Title: Rattus norvegicus LOC100360940, Direct IAP-binding protein with low pI

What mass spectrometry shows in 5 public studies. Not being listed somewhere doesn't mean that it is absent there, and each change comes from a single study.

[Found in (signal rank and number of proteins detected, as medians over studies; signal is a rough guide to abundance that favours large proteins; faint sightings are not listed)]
oligodendrocyte precursor cells [rank 1000 of 3400 (1 study)]
PC12 cells [rank 1300 of 3600 (1 study)]
NR8383 cells [rank 2300 of 6000 (1 study)]
neurointermediate lobe of pituitary [rank 3400 of 7000 (1 study)]

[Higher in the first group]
angiotumoroids of primary rat breast tumor cells co-cultured with adipose-derived microvascular fragments in low-attachment culture vs spheroids of primary rat breast tumor cells grown in low-attachment culture | angiotumoroid (tumor cells plus microvascular fragments) vs tumor cell spheroid | 1.6-fold (n=4)